== Macaca fascicularis Tripeptidyl-peptidase 1 (TPP1) ==

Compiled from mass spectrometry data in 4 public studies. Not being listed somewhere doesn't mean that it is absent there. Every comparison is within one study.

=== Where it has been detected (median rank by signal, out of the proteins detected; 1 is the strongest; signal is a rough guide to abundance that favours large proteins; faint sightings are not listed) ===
* liver; rank 1000 of 4300 (1 study)
* cerebrospinal fluid; rank 400 of 640 (1 study)
* spinal cord; rank 3300 of 5200 (1 study)

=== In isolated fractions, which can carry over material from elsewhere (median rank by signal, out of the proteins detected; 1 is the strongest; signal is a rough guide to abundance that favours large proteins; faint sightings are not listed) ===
* cerebral cortex, synaptosomes; rank 1200 of 7900 (1 study)